VWFA domain-containing protein (CELE_R193.2), Caenorhabditis elegans [Q9N5F6]

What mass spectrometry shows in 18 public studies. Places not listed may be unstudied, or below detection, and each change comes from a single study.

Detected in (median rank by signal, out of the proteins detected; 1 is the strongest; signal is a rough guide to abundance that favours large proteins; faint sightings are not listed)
  intestine | rank 250 of 2100 (1 study)
  larva | rank 820 of 3300 (1 study)
  young adult | rank 1500 of 5200 (2 studies, 1300 to 1800)
  whole animal | rank 1600 of 4700 (4 studies, 1200 to 2600)
  whole body | rank 1800 of 5100 (5 studies, 640 to 2600)
  L4 larva | rank 1000 of 1700 (1 study)
  whole organism | rank 2100 of 4000 (4 studies, 910 to 3400)

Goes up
  L3 larvae (exiting dauer) vs dauer larvae, in whole daf-2(e1370) mutant Caenorhabditis elegans larvae: quantified only in L3 larva (n=3)
  200 µg/mL silica nanoparticles vs water mock control, in whole 4-day-old adult Caenorhabditis elegans EG1285 unc-47p::GFP GABAergic reporter worms: 1.5-fold (n=6)

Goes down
  ufd-3 mutant vs wild type, in whole Caenorhabditis elegans worms: 1.7-fold (n=3)
  day 15 vs day 1 of adulthood, wild type, in whole adult C. elegans worms: 2.1-fold (n=4)

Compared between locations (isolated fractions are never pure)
  gonad vs intestine, tissue pooled from five worms, in Caenorhabditis elegans: quantified only in intestine, 5 worms (n=4)
  gonad vs intestine, in Caenorhabditis elegans: quantified only in intestine (n=3)